Sec13, Protein SEC13 homolog, Rattus norvegicus

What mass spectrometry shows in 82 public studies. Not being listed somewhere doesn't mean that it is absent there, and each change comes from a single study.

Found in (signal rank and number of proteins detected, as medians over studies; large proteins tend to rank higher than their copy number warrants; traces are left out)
submandibular gland: no. 550 of 4700 (1 study)
bone marrow mesenchymal stromal cells: no. 850 of 7300 (1 study)
oligodendrocyte precursor cells: no. 590 of 3400 (1 study)
prostate: no. 680 of 3900 (1 study)
thymus: no. 700 of 3800 (1 study)
ovary: no. 570 of 2400 (1 study)
astrocytes: no. 750 of 3700 (1 study)
C6 cells: no. 480 of 1300 (1 study)
primitive heart tube: no. 1100 of 7100 (1 study)
heart primordium: no. 1200 of 7200 (1 study)
INS-1E cells: no. 1100 of 6300 (2 studies, 1100 to 1200)
lung: no. 1000 of 5100 (3 studies, 870 to 1000)
PC12 cells: no. 860 of 3600 (3 studies, 600 to 860)
NR8383 macrophages: no. 590 of 1300 (1 study)
NR8383 cells: no. 990 of 3700 (2 studies, 710 to 1300)
primary hepatocytes: no. 790 of 2200 (1 study)
liver: no. 950 of 3000 (10 studies, middle half 860 to 1100)
heart ventricle: no. 820 of 2100 (1 study)
RCS cells: no. 1000 of 3400 (1 study)
colon: no. 770 of 1800 (1 study)
kidney tubules: no. 1400 of 5900 (1 study)
cortical neurons: no. 1000 of 3300 (2 studies, 940 to 1200)
right atrium: no. 1400 of 5700 (1 study)
atrial cardiomyocytes: no. 1200 of 4400 (1 study)
left atrium: no. 1400 of 5600 (1 study)
glomerulus: no. 1500 of 6200 (1 study)
kidney: no. 1100 of 2900 (5 studies, 1000 to 1500)
cardiomyocytes: no. 1300 of 4000 (3 studies, 940 to 1400)
INS-1 cells: no. 1500 of 5000 (1 study)
spleen: no. 1100 of 2600 (1 study)
testis: no. 1200 of 3000 (4 studies, 1100 to 1600)
hippocampus: no. 1500 of 4800 (7 studies, 1100 to 2100)
lateral septum: no. 1400 of 3800 (1 study)
cardiac fibroblasts: no. 1200 of 2800 (1 study)
cardiomyocyte-neuron co-culture: no. 1100 of 2500 (1 study)
neurointermediate lobe of pituitary: no. 1900 of 7400 (2 studies, 1600 to 2300)
right ventricle: no. 1700 of 5300 (1 study)
heart: no. 1500 of 4300 (8 studies, middle half 1400 to 2000)
heart left ventricle: no. 1400 of 3300 (3 studies, 1200 to 2300)
left ventricle: no. 1800 of 5400 (1 study)
neocortex: no. 1400 of 3300 (1 study)
cultured neuronal cells: no. 2000 of 6300 (1 study)
cerebellar white matter: no. 1800 of 4900 (1 study)
visual cortex: no. 1100 of 1900 (1 study)
skeletal muscle: no. 1300 of 2600 (2 studies, 1200 to 1400)
spinal cord: no. 1900 of 5500 (4 studies, 1400 to 3600)
cerebral cortex: no. 1700 of 3900 (1 study)
INS-1 832/13 cells: no. 1600 of 3200 (1 study)
R28 cells: no. 1900 of 4200 (1 study)
trigeminal ganglion: no. 2200 of 4800 (1 study)
brain: no. 1800 of 2800 (7 studies, 1300 to 2300)
nucleus accumbens: no. 2600 of 5900 (2 studies, 2400 to 2800)
cerebellum molecular layer: no. 2500 of 5100 (1 study)
medial amygdala: no. 2600 of 4500 (1 study)
frontal cortex: no. 3400 of 5800 (2 studies, 2700 to 4100)

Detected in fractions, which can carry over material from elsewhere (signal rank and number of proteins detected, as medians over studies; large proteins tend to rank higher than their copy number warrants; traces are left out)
INS-1E cells, cytoplasm: no. 670 of 6800 (1 study)
INS-1E cells, nucleus: no. 850 of 9300 (1 study)
liver, microsomes: no. 1600 of 5400 (1 study)

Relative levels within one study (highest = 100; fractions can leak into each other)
liver 100, kidney 65, lung 57, testis 52, down to heart 28
fractions of INS-1E cells: cytoplasm 100, nucleus 93, whole 43, membranes 7

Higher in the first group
3 days of differentiation vs undifferentiated myoblasts — membrane-enriched fraction of rat L6 myoblast cell line differentiated into myotubes — 1.3-fold (n=3)

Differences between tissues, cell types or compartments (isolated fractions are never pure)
cytoplasm vs total lysate — Rattus norvegicus INS-1E cells — 1.7-fold higher (n=3)
membrane fraction vs total lysate — Rattus norvegicus INS-1E cells — 7.2-fold lower (n=3)
nucleus vs total lysate — Rattus norvegicus INS-1E cells — 1.9-fold higher (n=3)
liver vs brain — Rattus norvegicus — 2.9-fold higher (n=8, technical repeats)
leg muscle vs kidney — Rattus norvegicus — 1.6-fold lower (n=4)
testis vs liver, both fresh frozen — Rattus norvegicus — 1.7-fold lower (n=4)